== Mycolicibacterium smegmatis ATP-binding protein (MSMEG_1013) ==

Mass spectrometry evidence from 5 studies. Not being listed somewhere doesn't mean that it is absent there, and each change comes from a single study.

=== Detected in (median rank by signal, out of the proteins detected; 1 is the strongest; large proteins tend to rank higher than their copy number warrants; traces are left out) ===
  cultured cells	#1200 of 3600 (5 studies, 220 to 1900)

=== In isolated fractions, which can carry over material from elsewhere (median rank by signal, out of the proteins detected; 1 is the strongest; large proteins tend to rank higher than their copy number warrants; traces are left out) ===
  cultured cells, ribosomes	#440 of 3100 (1 study)

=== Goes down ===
  ΔaltRP deletion vs ΔaltRP complemented with the altRP operon, zinc-limited [cell lysates of Mycolicibacterium smegmatis mc2155 cultured in Sauton's medium without zinc supplementation]: 2.1x (n=5)
  ΔaltRP deletion vs ΔaltRP complemented with the altRP operon, zinc-limited [ribosomes purified by sucrose cushion from Mycolicibacterium smegmatis mc2155 cultured in Sauton's medium without zinc supplementation]: 2.1x (n=5)